== ADPRHL (ADP-ribosylarginine hydrolase), Gallus gallus ==

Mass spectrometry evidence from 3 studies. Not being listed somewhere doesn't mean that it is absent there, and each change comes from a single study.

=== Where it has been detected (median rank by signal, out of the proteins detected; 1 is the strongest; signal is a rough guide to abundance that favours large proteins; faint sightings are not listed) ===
- breast muscle; #200 of 1300 (1 study)
- liver; #1700 of 5300 (1 study)

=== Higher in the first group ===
- day 6 vs day 1 of chondrogenic culture [chondrogenic micromass cultures from chicken embryonic limb bud chondroprogenitor cells]: 2.8× (n=3)